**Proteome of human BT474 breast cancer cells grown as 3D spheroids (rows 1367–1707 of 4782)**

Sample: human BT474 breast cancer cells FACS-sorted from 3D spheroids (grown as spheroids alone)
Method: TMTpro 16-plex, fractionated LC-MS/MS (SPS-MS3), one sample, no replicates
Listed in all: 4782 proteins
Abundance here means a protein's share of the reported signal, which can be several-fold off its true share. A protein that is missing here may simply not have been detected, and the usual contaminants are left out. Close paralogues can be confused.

| gene | protein id | name | abundance (%) |
| --- | --- | --- | --- |
| RPS20 | P60866 | Small ribosomal subunit protein uS10 | 0.016 |
| DNAJC9 | Q8WXX5 | DnaJ homolog subfamily C member 9 | 0.016 |
| SEC24C | P53992 | Protein transport protein Sec24C | 0.016 |
| FAHD1 | Q6P587 | Oxaloacetate tautomerase FAHD1, mitochondrial | 0.016 |
| NUP107 | P57740 | Nuclear pore complex protein Nup107 | 0.016 |
| MTHFD2 | P13995 | Bifunctional methylenetetrahydrofolate dehydrogenase/cyclohydrolase, mitochondrial | 0.016 |
| TFG | Q92734 | Protein TFG | 0.016 |
| DRG2 | P55039 | Developmentally-regulated GTP-binding protein 2 | 0.016 |
| COASY | Q13057 | Bifunctional coenzyme A synthase | 0.016 |
| GLS | O94925 | Glutaminase kidney isoform, mitochondrial | 0.016 |
| UBE2M | P61081 | NEDD8-conjugating enzyme Ubc12 | 0.016 |
| PPP5C | P53041 | Serine/threonine-protein phosphatase 5 | 0.016 |
| GUSB | P08236 | Beta-glucuronidase | 0.015 |
| TIGD6 | Q17RP2 | Tigger transposable element-derived protein 6 | 0.015 |
| POLR2G | P62487 | DNA-directed RNA polymerase II subunit RPB7 | 0.015 |
| ACOT1 | Q86TX2 | Acyl-coenzyme A thioesterase 1 | 0.015 |
| DNAJC13 | O75165 | DnaJ homolog subfamily C member 13 | 0.015 |
| UBE2O | Q9C0C9 | (E3-independent) E2 ubiquitin-conjugating enzyme | 0.015 |
| SNRPD1 | P62314 | Small nuclear ribonucleoprotein Sm D1 | 0.015 |
| PPFIA1 | Q13136 | Liprin-alpha-1 | 0.015 |
| AIMP2 | Q13155 | Aminoacyl tRNA synthase complex-interacting multifunctional protein 2 | 0.015 |
| CBR3 | O75828 | Carbonyl reductase [NADPH] 3 | 0.015 |
| EPS15 | P42566 | Epidermal growth factor receptor substrate 15 | 0.015 |
| PAPSS2 | O95340 | Bifunctional 3'-phosphoadenosine 5'-phosphosulfate synthase 2 | 0.015 |
| SCRIB | Q14160 | Protein scribble homolog | 0.015 |
| DBT | P11182 | Lipoamide acyltransferase component of branched-chain alpha-keto acid dehydrogenase complex, mitochondrial | 0.015 |
| TBC1D9B | Q66K14 | TBC1 domain family member 9B | 0.015 |
| INPPL1 | O15357 | Phosphatidylinositol 3,4,5-trisphosphate 5-phosphatase 2 | 0.015 |
| CAT | P04040 | Catalase | 0.015 |
| NAT10 | Q9H0A0 | RNA cytidine acetyltransferase | 0.015 |
| DENR | O43583 | Density-regulated protein | 0.015 |
| USP8 | P40818 | Ubiquitin carboxyl-terminal hydrolase 8 | 0.015 |
| CTPS1 | P17812 | CTP synthase 1 | 0.015 |
| VTA1 | Q9NP79 | Vacuolar protein sorting-associated protein VTA1 homolog | 0.015 |
| ENSA | O43768 | Alpha-endosulfine | 0.015 |
| TOR1A | O14656 | Torsin-1A | 0.015 |
| PADI2 | Q9Y2J8 | Protein-arginine deiminase type-2 | 0.015 |
| AIP | O00170 | AH receptor-interacting protein | 0.015 |
| PLA2G15 | Q8NCC3 | Lysosomal phospholipase A and acyltransferase | 0.015 |
| CHMP3 | Q9Y3E7 | Charged multivesicular body protein 3 | 0.015 |
| NIF3L1 | Q9GZT8 | NIF3-like protein 1 | 0.015 |
| SMARCE1 | Q969G3 | SWI/SNF-related matrix-associated actin-dependent regulator of chromatin subfamily E member 1 | 0.015 |
| LRRC47 | Q8N1G4 | Leucine-rich repeat-containing protein 47 | 0.015 |
| PURB | Q96QR8 | Transcriptional regulator protein Pur-beta | 0.015 |
| RPS6 | P62753 | Small ribosomal subunit protein eS6 | 0.015 |
| NDUFS2 | O75306 | NADH dehydrogenase [ubiquinone] iron-sulfur protein 2, mitochondrial | 0.015 |
| HTRA2 | O43464 | Serine protease HTRA2, mitochondrial | 0.015 |
| ARL8B | Q9NVJ2 | ADP-ribosylation factor-like protein 8B | 0.015 |
| CCDC9 | Q9Y3X0 | Coiled-coil domain-containing protein 9 | 0.015 |
| AHCYL1 | O43865 | S-adenosylhomocysteine hydrolase-like protein 1 | 0.015 |
| SRSF6 | Q13247 | Serine/arginine-rich splicing factor 6 | 0.015 |
| ILK | Q13418 | Scaffold protein ILK | 0.015 |
| RCN2 | Q14257 | Reticulocalbin-2 | 0.015 |
| RPS11 | P62280 | Small ribosomal subunit protein uS17 | 0.015 |
| YKT6 | O15498 | Synaptobrevin homolog YKT6 | 0.015 |
| PRRC2A | P48634 | Protein PRRC2A | 0.015 |
| STUB1 | Q9UNE7 | E3 ubiquitin-protein ligase CHIP | 0.015 |
| POLR1C | O15160 | DNA-directed RNA polymerases I and III subunit RPAC1 | 0.015 |
| PSMB6 | P28072 | Proteasome subunit beta type-6 | 0.015 |
| ANKFY1 | Q9P2R3 | Rabankyrin-5 | 0.015 |
| POLR2A | P24928 | DNA-directed RNA polymerase II subunit RPB1 | 0.015 |
| ARHGEF1 | Q92888 | Rho guanine nucleotide exchange factor 1 | 0.015 |
| PRPF6 | O94906 | Pre-mRNA-processing factor 6 | 0.015 |
| CPD | O75976 | Carboxypeptidase D | 0.015 |
| MRPS28 | Q9Y2Q9 | Small ribosomal subunit protein bS1m | 0.015 |
| TOP2A | P11388 | DNA topoisomerase 2-alpha | 0.015 |
| DUSP12 | Q9UNI6 | Dual specificity protein phosphatase 12 | 0.015 |
| AP1G2 | O75843 | AP-1 complex subunit gamma-like 2 | 0.015 |
| FN3KRP | Q9HA64 | Ketosamine-3-kinase | 0.015 |
| ALOX15B | O15296 | Polyunsaturated fatty acid lipoxygenase ALOX15B | 0.014 |
| TBC1D13 | Q9NVG8 | TBC1 domain family member 13 | 0.014 |
| DCAF7 | P61962 | DDB1- and CUL4-associated factor 7 | 0.014 |
| RAB4B | P61018 | Ras-related protein Rab-4B | 0.014 |
| NUDT16 | Q96DE0 | U8 snoRNA-decapping enzyme | 0.014 |
| HSPBP1 | Q9NZL4 | Hsp70-binding protein 1 | 0.014 |
| MLPH | Q9BV36 | Melanophilin | 0.014 |
| EPN2 | O95208 | Epsin-2 | 0.014 |
| TRAPPC4 | Q9Y296 | Trafficking protein particle complex subunit 4 | 0.014 |
| ZNF207 | O43670 | BUB3-interacting and GLEBS motif-containing protein ZNF207 | 0.014 |
| IPO9 | Q96P70 | Importin-9 | 0.014 |
| SNRNP40 | Q96DI7 | U5 small nuclear ribonucleoprotein 40 kDa protein | 0.014 |
| PDCL3 | Q9H2J4 | Phosducin-like protein 3 | 0.014 |
| SPRYD4 | Q8WW59 | SPRY domain-containing protein 4 | 0.014 |
| RPL19 | P84098 | Large ribosomal subunit protein eL19 | 0.014 |
| PREX1 | Q8TCU6 | Phosphatidylinositol 3,4,5-trisphosphate-dependent Rac exchanger 1 protein | 0.014 |
| SMAP | O00193 | Small acidic protein | 0.014 |
| PPP2R5C | Q13362 | Serine/threonine-protein phosphatase 2A 56 kDa regulatory subunit gamma isoform | 0.014 |
| AP2S1 | P53680 | AP-2 complex subunit sigma | 0.014 |
| NOP2 | P46087 | 28S rRNA (cytosine(4447)-C(5))-methyltransferase | 0.014 |
| GOLPH3 | Q9H4A6 | Golgi phosphoprotein 3 | 0.014 |
| SAMHD1 | Q9Y3Z3 | Deoxynucleoside triphosphate triphosphohydrolase SAMHD1 | 0.014 |
| PDLIM5 | Q96HC4 | PDZ and LIM domain protein 5 | 0.014 |
| CGN | Q9P2M7 | Cingulin | 0.014 |
| CDV3 | Q9UKY7 | Protein CDV3 homolog | 0.014 |
| USP39 | Q53GS9 | Ubiquitin carboxyl-terminal hydrolase 39 | 0.014 |
| TRIR | Q9BQ61 | Telomerase RNA component interacting RNase | 0.014 |
| ARPIN | Q7Z6K5 | Arpin | 0.014 |
| RPLP2 | P05387 | Large ribosomal subunit protein P2 | 0.014 |
| PIP4K2B | P78356 | Phosphatidylinositol 5-phosphate 4-kinase type-2 beta | 0.014 |
| SMAP2 | Q8WU79 | Stromal membrane-associated protein 2 | 0.014 |
| ABHD10 | Q9NUJ1 | Palmitoyl-protein thioesterase ABHD10, mitochondrial | 0.014 |
| BUD31 | P41223 | Protein BUD31 homolog | 0.014 |
| FSCN1 | Q16658 | Fascin | 0.014 |
| PRPS2 | P11908 | Ribose-phosphate pyrophosphokinase 2 | 0.014 |
| ACAT2 | Q9BWD1 | Acetyl-CoA acetyltransferase, cytosolic | 0.014 |
| CTNNBL1 | Q8WYA6 | Beta-catenin-like protein 1 | 0.014 |
| RPS12 | P25398 | Small ribosomal subunit protein eS12 | 0.014 |
| ARPC1A | Q92747 | Actin-related protein 2/3 complex subunit 1A | 0.014 |
| FN3K | Q9H479 | Fructosamine-3-kinase | 0.014 |
| HNRNPLL | Q8WVV9 | Heterogeneous nuclear ribonucleoprotein L-like | 0.014 |
| TXN | P10599 | Thioredoxin | 0.014 |
| FBP2 | O00757 | Fructose-1,6-bisphosphatase isozyme 2 | 0.014 |
| AKR1B1 | P15121 | Aldo-keto reductase family 1 member B1 | 0.014 |
| HSF1 | Q00613 | Heat shock factor protein 1 | 0.014 |
| EPB41L2 | O43491 | Band 4.1-like protein 2 | 0.014 |
| DYNC1LI2 | O43237 | Cytoplasmic dynein 1 light intermediate chain 2 | 0.014 |
| COG6 | Q9Y2V7 | Conserved oligomeric Golgi complex subunit 6 | 0.014 |
| CDK11B | P21127 | Cyclin-dependent kinase 11B | 0.014 |
| CLPP | Q16740 | ATP-dependent Clp protease proteolytic subunit, mitochondrial | 0.014 |
| SPAG7 | O75391 | Sperm-associated antigen 7 | 0.014 |
| MAD1L1 | Q9Y6D9 | Mitotic spindle assembly checkpoint protein MAD1 | 0.014 |
| ATP2A2 | P16615 | Sarcoplasmic/endoplasmic reticulum calcium ATPase 2 | 0.014 |
| ASL | P04424 | Argininosuccinate lyase | 0.014 |
| ARHGDIB | P52566 | Rho GDP-dissociation inhibitor 2 | 0.014 |
| SVIL | O95425 | Supervillin | 0.014 |
| PNPO | Q9NVS9 | Pyridoxine-5'-phosphate oxidase | 0.014 |
| APPL1 | Q9UKG1 | DCC-interacting protein 13-alpha | 0.014 |
| RELCH | Q9P260 | RAB11-binding protein RELCH | 0.014 |
| H2AC25 | Q7L7L0 | Histone H2A type 3 | 0.014 |
| AGR3 | Q8TD06 | Anterior gradient protein 3 | 0.014 |
| FAM91A1 | Q658Y4 | Protein FAM91A1 | 0.014 |
| UBTF | P17480 | Nucleolar transcription factor 1 | 0.014 |
| SARNP | P82979 | SAP domain-containing ribonucleoprotein | 0.014 |
| PPME1 | Q9Y570 | Protein phosphatase methylesterase 1 | 0.014 |
| RPL24 | P83731 | Large ribosomal subunit protein eL24 | 0.014 |
| MPST | P25325 | 3-mercaptopyruvate sulfurtransferase | 0.014 |
| RPL32 | P62910 | Large ribosomal subunit protein eL32 | 0.014 |
| IPO4 | Q8TEX9 | Importin-4 | 0.014 |
| DHX8 | Q14562 | ATP-dependent RNA helicase DHX8 | 0.014 |
| NIPSNAP1 | Q9BPW8 | Protein NipSnap homolog 1 | 0.014 |
| H6PD | O95479 | GDH/6PGL endoplasmic bifunctional protein | 0.014 |
| CRYZ | Q08257 | Quinone oxidoreductase | 0.014 |
| DEK | P35659 | Protein DEK | 0.014 |
| XRCC1 | F5H8D7 | DNA repair protein XRCC1 | 0.014 |
| RCOR1 | Q9UKL0 | REST corepressor 1 | 0.013 |
| MRRF | Q96E11 | Ribosome-recycling factor, mitochondrial | 0.013 |
| KPNA4 | O00629 | Importin subunit alpha-3 | 0.013 |
| OSTF1 | Q92882 | Osteoclast-stimulating factor 1 | 0.013 |
| EIF3K | Q9UBQ5 | Eukaryotic translation initiation factor 3 subunit K | 0.013 |
| DDX19A | Q9NUU7 | ATP-dependent RNA helicase DDX19A | 0.013 |
| AP2A2 | O94973 | AP-2 complex subunit alpha-2 | 0.013 |
| POLR2B | P30876 | DNA-directed RNA polymerase II subunit RPB2 | 0.013 |
| PDCD11 | Q14690 | Protein RRP5 homolog | 0.013 |
| EML4 | Q9HC35 | Echinoderm microtubule-associated protein-like 4 | 0.013 |
| NOP56 | O00567 | Nucleolar protein 56 | 0.013 |
| EPS8 | Q12929 | Epidermal growth factor receptor kinase substrate 8 | 0.013 |
| PPIG | Q13427 | Peptidyl-prolyl cis-trans isomerase G | 0.013 |
| DBR1 | Q9UK59 | Lariat debranching enzyme | 0.013 |
| MTAP | Q13126 | S-methyl-5'-thioadenosine phosphorylase | 0.013 |
| RANBP1 | P43487 | Ran-specific GTPase-activating protein | 0.013 |
| KPNA1 | P52294 | Importin subunit alpha-5 | 0.013 |
| RAB10 | P61026 | Ras-related protein Rab-10 | 0.013 |
| ITPK1 | Q13572 | Inositol-tetrakisphosphate 1-kinase | 0.013 |
| MRPL39 | Q9NYK5 | Large ribosomal subunit protein mL39 | 0.013 |
| PRRC2C | Q9Y520 | Protein PRRC2C | 0.013 |
| UACA | Q9BZF9 | Uveal autoantigen with coiled-coil domains and ankyrin repeats | 0.013 |
| DDX50 | Q9BQ39 | ATP-dependent RNA helicase DDX50 | 0.013 |
| ESRP2 | Q9H6T0 | Epithelial splicing regulatory protein 2 | 0.013 |
| TCEAL4 | Q96EI5 | Transcription elongation factor A protein-like 4 | 0.013 |
| TBCA | O75347 | Tubulin-specific chaperone A | 0.013 |
| ARL1 | P40616 | ADP-ribosylation factor-like protein 1 | 0.013 |
| BPNT1 | O95861 | 3'(2'),5'-bisphosphate nucleotidase 1 | 0.013 |
| RANBP3 | Q9H6Z4 | Ran-binding protein 3 | 0.013 |
| PARVA | Q9NVD7 | Alpha-parvin | 0.013 |
| BYSL | Q13895 | Bystin | 0.013 |
| RWDD1 | Q9H446 | RWD domain-containing protein 1 | 0.013 |
| LRRC40 | Q9H9A6 | Leucine-rich repeat-containing protein 40 | 0.013 |
| ARID1A | O14497 | AT-rich interactive domain-containing protein 1A | 0.013 |
| GMPPB | Q9Y5P6 | Mannose-1-phosphate guanylyltransferase catalytic subunit beta | 0.013 |
| MESD | Q14696 | LRP chaperone MESD | 0.013 |
| RPL18A | Q02543 | Large ribosomal subunit protein eL20 | 0.013 |
| CTSZ | Q9UBR2 | Cathepsin Z | 0.013 |
| VCPIP1 | Q96JH7 | Deubiquitinating protein VCPIP1 | 0.013 |
| KDM3B | Q7LBC6 | Lysine-specific demethylase 3B | 0.013 |
| DOCK7 | Q96N67 | Dedicator of cytokinesis protein 7 | 0.013 |
| LMAN2 | Q12907 | Vesicular integral-membrane protein VIP36 | 0.013 |
| SH3BGRL2 | Q9UJC5 | SH3 domain-binding glutamic acid-rich-like protein 2 | 0.013 |
| ITGB4 | P16144 | Integrin beta-4 | 0.013 |
| EXOSC10 | Q01780 | Exosome complex component 10 | 0.013 |
| MRPL38 | Q96DV4 | Large ribosomal subunit protein mL38 | 0.013 |
| MRPL4 | Q9BYD3 | Large ribosomal subunit protein uL4m | 0.013 |
| NAA25 | Q14CX7 | N-alpha-acetyltransferase 25, NatB auxiliary subunit | 0.013 |
| ARRB1 | P49407 | Beta-arrestin-1 | 0.013 |
| LANCL2 | Q9NS86 | LanC-like protein 2 | 0.013 |
| GBF1 | Q92538 | Golgi-specific brefeldin A-resistance guanine nucleotide exchange factor 1 | 0.013 |
| AP1M1 | Q9BXS5 | AP-1 complex subunit mu-1 | 0.013 |
| LAMP1 | P11279 | Lysosome-associated membrane glycoprotein 1 | 0.013 |
| SPAG9 | O60271 | C-Jun-amino-terminal kinase-interacting protein 4 | 0.013 |
| ZNF185 | O15231 | Zinc finger protein 185 | 0.013 |
| AKR1C3 | P42330 | Aldo-keto reductase family 1 member C3 | 0.013 |
| SKP1 | P63208 | S-phase kinase-associated protein 1 | 0.013 |
| CTSB | P07858 | Cathepsin B | 0.013 |
| CDH1 | P12830 | Cadherin-1 | 0.013 |
| TBL1XR1 | Q9BZK7 | F-box-like/WD repeat-containing protein TBL1XR1 | 0.013 |
| MYEF2 | A0A0A0MR39 | Myelin expression factor 2 | 0.013 |
| PSPH | P78330 | Phosphoserine phosphatase | 0.013 |
| IREB2 | P48200 | Iron-responsive element-binding protein 2 | 0.013 |
| VPS25 | Q9BRG1 | Vacuolar protein-sorting-associated protein 25 | 0.013 |
| ACAA2 | P42765 | 3-ketoacyl-CoA thiolase, mitochondrial | 0.013 |
| EXOSC2 | Q13868 | Exosome complex component RRP4 | 0.013 |
| AP1M2 | Q9Y6Q5 | AP-1 complex subunit mu-2 | 0.013 |
| BROX | Q5VW32 | BRO1 domain-containing protein BROX | 0.013 |
| ERAP1 | Q9NZ08 | Endoplasmic reticulum aminopeptidase 1 | 0.013 |
| UBE2L3 | P68036 | Ubiquitin-conjugating enzyme E2 L3 | 0.013 |
| EIF4E2 | O60573 | Eukaryotic translation initiation factor 4E type 2 | 0.012 |
| EIF2AK2 | P19525 | Interferon-induced, double-stranded RNA-activated protein kinase | 0.012 |
| INTS3 | Q68E01 | Integrator complex subunit 3 | 0.012 |
| FBXO22 | Q8NEZ5 | F-box only protein 22 | 0.012 |
| HIP1 | O00291 | Huntingtin-interacting protein 1 | 0.012 |
| SRPK1 | Q96SB4 | SRSF protein kinase 1 | 0.012 |
| GNB2 | P62879 | Guanine nucleotide-binding protein G(I)/G(S)/G(T) subunit beta-2 | 0.012 |
| NUDT9 | Q9BW91 | ADP-ribose pyrophosphatase, mitochondrial | 0.012 |
| CSK | P41240 | Tyrosine-protein kinase CSK | 0.012 |
| CASK | O14936 | Peripheral plasma membrane protein CASK | 0.012 |
| BCAM | P50895 | Basal cell adhesion molecule | 0.012 |
| UBE3A | Q05086 | Ubiquitin-protein ligase E3A | 0.012 |
| PTBP3 | O95758 | Polypyrimidine tract-binding protein 3 | 0.012 |
| CHERP | Q8IWX8 | Calcium homeostasis endoplasmic reticulum protein | 0.012 |
| DNPH1 | O43598 | 5-hydroxymethyl-dUMP N-hydrolase | 0.012 |
| KDM2A | Q9Y2K7 | Lysine-specific demethylase 2A | 0.012 |
| PRPF38B | Q5VTL8 | Pre-mRNA-splicing factor 38B | 0.012 |
| DHX16 | O60231 | Pre-mRNA-splicing factor ATP-dependent RNA helicase DHX16 | 0.012 |
| RNF40 | O75150 | E3 ubiquitin-protein ligase BRE1B | 0.012 |
| NEK9 | Q8TD19 | Serine/threonine-protein kinase Nek9 | 0.012 |
| PLAA | Q9Y263 | Phospholipase A-2-activating protein | 0.012 |
| CBFB | Q13951 | Core-binding factor subunit beta | 0.012 |
| XPO7 | Q9UIA9 | Exportin-7 | 0.012 |
| SNRPG | P62308 | Small nuclear ribonucleoprotein G | 0.012 |
| PPIL1 | Q9Y3C6 | Peptidyl-prolyl cis-trans isomerase-like 1 | 0.012 |
| TBC1D4 | O60343 | TBC1 domain family member 4 | 0.012 |
| MPRIP | Q6WCQ1 | Myosin phosphatase Rho-interacting protein | 0.012 |
| PRPSAP1 | Q14558 | Phosphoribosyl pyrophosphate synthase-associated protein 1 | 0.012 |
| FNBP1L | Q5T0N5 | Formin-binding protein 1-like | 0.012 |
| DIS3 | Q9Y2L1 | Exosome complex exonuclease RRP44 | 0.012 |
| ACAA1 | P09110 | 3-ketoacyl-CoA thiolase, peroxisomal | 0.012 |
| NEU1 | Q99519 | Sialidase-1 | 0.012 |
| RPS15 | P62841 | Small ribosomal subunit protein uS19 | 0.012 |
| RABGEF1 | Q9UJ41 | Rab5 GDP/GTP exchange factor | 0.012 |
| BANF1 | O75531 | Barrier-to-autointegration factor | 0.012 |
| PACSIN3 | Q9UKS6 | Protein kinase C and casein kinase substrate in neurons protein 3 | 0.012 |
| LSS | P48449 | Lanosterol synthase | 0.012 |
| ATP6V1H | Q9UI12 | V-type proton ATPase subunit H | 0.012 |
| HECTD1 | A0A087X2H1 | E3 ubiquitin-protein ligase HECTD1 | 0.012 |
| SMARCA4 | P51532 | SWI/SNF-related matrix-associated actin-dependent regulator of chromatin subfamily A member 4 | 0.012 |
| ZMAT2 | Q96NC0 | Zinc finger matrin-type protein 2 | 0.012 |
| SAR1B | Q9Y6B6 | Small COPII coat GTPase SAR1B | 0.012 |
| SCYL1 | Q96KG9 | N-terminal kinase-like protein | 0.012 |
| EXOC4 | Q96A65 | Exocyst complex component 4 | 0.012 |
| NLRP2 | Q9NX02 | NACHT, LRR and PYD domains-containing protein 2 | 0.012 |
| SYMPK | Q92797 | Symplekin | 0.012 |
| AFDN | P55196 | Afadin | 0.012 |
| VPS45 | Q9NRW7 | Vacuolar protein sorting-associated protein 45 | 0.012 |
| DCUN1D1 | Q96GG9 | DCN1-like protein 1 | 0.012 |
| GCDH | Q92947 | Glutaryl-CoA dehydrogenase, mitochondrial | 0.012 |
| SYAP1 | Q96A49 | Synapse-associated protein 1 | 0.012 |
| AGL | P35573 | Glycogen debranching enzyme | 0.012 |
| AACS | Q86V21 | Acetoacetyl-CoA synthetase | 0.012 |
| SQSTM1 | Q13501 | Sequestosome-1 | 0.012 |
| ACADS | P16219 | Short-chain specific acyl-CoA dehydrogenase, mitochondrial | 0.012 |
| SMG9 | Q9H0W8 | Nonsense-mediated mRNA decay factor SMG9 | 0.012 |
| PTPRF | P10586 | Receptor-type tyrosine-protein phosphatase F | 0.012 |
| ARFGAP1 | Q8N6T3 | ADP-ribosylation factor GTPase-activating protein 1 | 0.012 |
| THOC5 | Q13769 | THO complex subunit 5 | 0.012 |
| ARHGAP35 | Q9NRY4 | Rho GTPase-activating protein 35 | 0.012 |
| PKP3 | Q9Y446 | Plakophilin-3 | 0.012 |
| TBC1D17 | Q9HA65 | TBC1 domain family member 17 | 0.012 |
| GRK2 | P25098 | Beta-adrenergic receptor kinase 1 | 0.012 |
| PSMD8 | P48556 | 26S proteasome non-ATPase regulatory subunit 8 | 0.012 |
| MAPT | P10636 | Microtubule-associated protein tau | 0.012 |
| SDF4 | Q9BRK5 | 45 kDa calcium-binding protein | 0.012 |
| NMI | Q13287 | N-myc-interactor | 0.012 |
| PWP2 | Q15269 | Periodic tryptophan protein 2 homolog | 0.012 |
| PPP1R8 | Q12972 | Nuclear inhibitor of protein phosphatase 1 | 0.012 |
| SF3B6 | Q9Y3B4 | Splicing factor 3B subunit 6 | 0.012 |
| RTN4IP1 | Q8WWV3 | NAD(P)H oxidoreductase RTN4IP1, mitochondrial | 0.012 |
| NEXN | Q0ZGT2 | Nexilin | 0.012 |
| IK | Q13123 | Protein Red | 0.012 |
| VASP | P50552 | Vasodilator-stimulated phosphoprotein | 0.012 |
| MTR | Q99707 | Methionine synthase | 0.012 |
| PPP6C | O00743 | Serine/threonine-protein phosphatase 6 catalytic subunit | 0.012 |
| ARFGEF1 | Q9Y6D6 | Brefeldin A-inhibited guanine nucleotide-exchange protein 1 | 0.012 |
| GTF2F2 | P13984 | General transcription factor IIF subunit 2 | 0.012 |
| POLDIP2 | Q9Y2S7 | Polymerase delta-interacting protein 2 | 0.012 |
| PBRM1 | Q86U86 | Protein polybromo-1 | 0.012 |
| SIN3A | Q96ST3 | Paired amphipathic helix protein Sin3a | 0.012 |
| RPS14 | P62263 | Small ribosomal subunit protein uS11 | 0.012 |
| LYPLA1 | O75608 | Acyl-protein thioesterase 1 | 0.012 |
| YTHDF3 | Q7Z739 | YTH domain-containing family protein 3 | 0.012 |
| CYRIB | Q9NUQ9 | CYFIP-related Rac1 interactor B | 0.012 |
| HOOK1 | Q9UJC3 | Protein Hook homolog 1 | 0.012 |
| ACP1 | P24666 | Low molecular weight phosphotyrosine protein phosphatase | 0.011 |
| RPL14 | P50914 | Large ribosomal subunit protein eL14 | 0.011 |
| CETN2 | P41208 | Centrin-2 | 0.011 |
| PLOD2 | O00469 | Procollagen-lysine,2-oxoglutarate 5-dioxygenase 2 | 0.011 |
| OXSR1 | O95747 | Serine/threonine-protein kinase OSR1 | 0.011 |
| GATD3 | P0DPI2 | Glutamine amidotransferase-like class 1 domain-containing protein 3, mitochondrial | 0.011 |
| URI1 | O94763 | Unconventional prefoldin RPB5 interactor 1 | 0.011 |
| EHMT2 | Q96KQ7 | Histone-lysine N-methyltransferase EHMT2 | 0.011 |
| DCTN2 | Q13561 | Dynactin subunit 2 | 0.011 |
| SDSL | Q96GA7 | Serine dehydratase-like | 0.011 |
| MYO18A | Q92614 | Unconventional myosin-XVIIIa | 0.011 |
| PIN1 | Q13526 | Peptidyl-prolyl cis-trans isomerase NIMA-interacting 1 | 0.011 |
| NT5E | P21589 | 5'-nucleotidase | 0.011 |
| PPIE | Q9UNP9 | Peptidyl-prolyl cis-trans isomerase E | 0.011 |
| FARSA | Q9Y285 | Phenylalanine--tRNA ligase alpha subunit | 0.011 |
| BDH2 | Q9BUT1 | Dehydrogenase/reductase SDR family member 6 | 0.011 |
| TRMT10C | Q7L0Y3 | tRNA methyltransferase 10 homolog C | 0.011 |
| ZC3H4 | Q9UPT8 | Zinc finger CCCH domain-containing protein 4 | 0.011 |
| RAP1GDS1 | P52306 | Rap1 GTPase-GDP dissociation stimulator 1 | 0.011 |
| UBXN1 | Q04323 | UBX domain-containing protein 1 | 0.011 |
| EIF2B3 | Q9NR50 | Translation initiation factor eIF2B subunit gamma | 0.011 |
| DNAJC2 | Q99543 | DnaJ homolog subfamily C member 2 | 0.011 |
| FOXK1 | P85037 | Forkhead box protein K1 | 0.011 |
| WDR18 | Q9BV38 | WD repeat-containing protein 18 | 0.011 |
| KIF11 | P52732 | Kinesin-like protein KIF11 | 0.011 |
| MRPL19 | P49406 | Large ribosomal subunit protein bL19m | 0.011 |
| HINT1 | P49773 | Adenosine 5'-monophosphoramidase HINT1 | 0.011 |
| RPL28 | P46779 | Large ribosomal subunit protein eL28 | 0.011 |
| SNU13 | A0A3B3IUA2 | Ribonucloprotein | 0.011 |
| LXN | Q9BS40 | Latexin | 0.011 |
| ESRP1 | Q6NXG1 | Epithelial splicing regulatory protein 1 | 0.011 |
| RCOR3 | Q9P2K3 | REST corepressor 3 | 0.011 |
| WDR45 | Q9Y484 | WD repeat domain phosphoinositide-interacting protein 4 | 0.011 |
| TPP1 | O14773 | Tripeptidyl-peptidase 1 | 0.011 |
| MTHFD1L | Q6UB35 | Monofunctional C1-tetrahydrofolate synthase, mitochondrial | 0.011 |
| MAP2K2 | P36507 | Dual specificity mitogen-activated protein kinase kinase 2 | 0.011 |
| PIR | O00625 | Pirin | 0.011 |
| OSBPL2 | Q9H1P3 | Oxysterol-binding protein-related protein 2 | 0.011 |
| ABHD14B | Q96IU4 | Putative protein-lysine deacylase ABHD14B | 0.011 |
| RBM26 | Q5T8P6 | RNA-binding protein 26 | 0.011 |
| CUL1 | Q13616 | Cullin-1 | 0.011 |